## Eicosanoids in tumor-adjacent colon of Pirc rats fed naproxen versus control diet

Pirc rats carry a truncating Apc mutation on the F344 background and develop intestinal tumors, modelling familial adenomatous polyposis. Males were fed the control AIN-93G diet with or without 200 ppm naproxen for 20 weeks. Naproxen is a non-selective NSAID that inhibits cyclooxygenases 1 and 2, the enzymes that turn polyunsaturated fatty acids into prostaglandins and thromboxanes. Full-thickness segments of normal-looking colon next to tumors were profiled for eicosanoids and related oxylipins.

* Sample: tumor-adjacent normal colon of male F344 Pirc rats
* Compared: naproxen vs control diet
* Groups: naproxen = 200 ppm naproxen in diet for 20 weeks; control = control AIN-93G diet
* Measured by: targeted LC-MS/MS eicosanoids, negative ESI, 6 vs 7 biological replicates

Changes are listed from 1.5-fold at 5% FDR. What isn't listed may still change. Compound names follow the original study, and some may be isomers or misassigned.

Of 93 compounds compared, none was higher and 16 lower in “naproxen” than in “control”.

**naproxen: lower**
* PGE1: 7.9x, 6/6 agree
* PGJ2: 7.3x, 6/6 agree
* 13,14-Dihydro-15-keto PGD2: 7.3x, 6/6 agree
* PGD2: 7.1x, 6/6 agree
* 15-Deoxy-delta12,14-prostaglandin J2: 6.4x, 4/5 agree
* Prostaglandin A2: 5.9x, 6/6 agree
* Bicyclo-PGE2: 5.6x, 5/6 agree
* 13,14-Dihydro-15-keto PGE2: 4.6x, 6/6 agree
* 15-keto PGE2: 3.9x, 6/6 agree
* 13-HDoHE: 3.5x, 6/6 agree
* 13,14-Dihydro-15-keto PGF2alpha: 3.3x, 5/6 agree
* 11-HEPE: 3.2x, 5/6 agree
* 14-HDoHE: 2.8x, 5/5 agree
* 11(R)-HEDE: 2.8x, 5/6 agree
* 15-keto PGF2alpha: 2.5x, 5/6 agree
* 16-HDoHE: 2.4x, 6/6 agree

Most of the decreases are cyclooxygenase products: PGE1, PGD2, PGJ2 and its dehydration products, and the 15-keto and 13,14-dihydro-15-keto breakdown products of PGE2, PGD2 and PGF2alpha. The DHA- and EPA-derived hydroxides 13-HDoHE and 11-HEPE also fell, and both can be made by cyclooxygenase. The samples are whole-wall colon, so muscle and submucosa contribute along with mucosa.